**Drosophila melanogaster Peptidase S1 domain-containing protein (HDC06631)**

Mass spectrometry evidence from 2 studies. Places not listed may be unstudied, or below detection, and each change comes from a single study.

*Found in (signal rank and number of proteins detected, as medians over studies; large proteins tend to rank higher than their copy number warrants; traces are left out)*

* prepupa [#4600 of 6900 (1 study)]

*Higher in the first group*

* whole third instar Drosophila melanogaster larvae | POLγ exonuclease-deficient mtDNA mutator vs tamas wild-type control | 2.2x (n=4)

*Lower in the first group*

* whole third instar Drosophila melanogaster larvae | heterozygous atg2 mutation vs mtDNA mutator alone | 3.1x (n=4)
* whole third instar Drosophila melanogaster larvae | heterozygous dilp1 mutation vs mtDNA mutator alone | 2.3x (n=4)